Bacteroides thetaiotaomicron BT_3769 (DUF4890 domain-containing protein)

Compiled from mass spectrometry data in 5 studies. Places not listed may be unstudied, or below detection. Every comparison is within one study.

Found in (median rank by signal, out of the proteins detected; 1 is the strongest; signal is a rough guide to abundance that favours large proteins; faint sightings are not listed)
  cultured cells (Bacteroides thetaiotaomicron with Agathobacter rectalis) | #87 of 2000 (1 study)
  cultured cells | #510 of 1900 (4 studies, 120 to 940)

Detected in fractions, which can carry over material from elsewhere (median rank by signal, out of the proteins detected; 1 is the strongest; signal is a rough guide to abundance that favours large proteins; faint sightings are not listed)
  cultured cells, outer membrane vesicles | #190 of 760 (1 study)

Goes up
  glucose-6-phosphate dehydrogenase (BT1221) deletion vs wild type [outer membrane vesicles from cultures of Bacteroides thetaiotaomicron VPI-5482]: 4.1× (n=5)
  BT1221 (G6PDH) deletion vs wild type [whole cells of Bacteroides thetaiotaomicron VPI-5482]: 2.2× (n=6)

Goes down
  ppGpp0 in rokA deletion vs rokA deletion alone [whole cells of Bacteroides thetaiotaomicron VPI-5482]: 4.5× (n=5)
  rokA deletion in ppGpp0 background vs ppGpp0 alone [whole cells of Bacteroides thetaiotaomicron VPI-5482]: 4.3× (n=6)